## aspartate--tRNA ligase (Tc00.1047053510777.20) in Trypanosoma cruzi [Q4CNC1]

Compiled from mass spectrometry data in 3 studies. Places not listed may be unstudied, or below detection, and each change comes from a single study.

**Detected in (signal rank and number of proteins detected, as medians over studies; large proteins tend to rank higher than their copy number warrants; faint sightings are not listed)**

* amastigotes | rank 600 of 4700 (1 study)
* trypomastigotes | rank 600 of 3400 (1 study)
* epimastigotes | rank 1400 of 7500 (1 study)
* cultured cells | rank 790 of 1900 (1 study)
* cultured cells | rank 1500 of 2600 (2 studies, 830 to 2100)